## Caenorhabditis elegans sod-3 (Superoxide dismutase [Mn] 2, mitochondrial)

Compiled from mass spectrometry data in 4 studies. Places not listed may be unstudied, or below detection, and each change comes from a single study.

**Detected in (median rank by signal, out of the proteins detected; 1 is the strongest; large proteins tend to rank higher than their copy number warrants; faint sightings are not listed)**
- dauer larva [#500 of 3100 (1 study)]
- whole body [#2200 of 5500 (2 studies, 1200 to 3300)]

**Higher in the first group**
- day 5 vs day 1 of adulthood, wild type [whole adult C. elegans worms]: 2× (n=4)
- daf-2(e1370) vs wild type, both at day 15 of adulthood [whole adult C. elegans worms]: 5× (n=4)
- adult day 12 vs adult day 2, both control RNAi [whole adult Caenorhabditis elegans worms fed E. coli HT115]: quantified only in control day 12 (n=5)

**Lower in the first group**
- L3 larvae (exiting dauer) vs dauer larvae [whole daf-2(e1370) mutant Caenorhabditis elegans larvae]: 56× (n=3)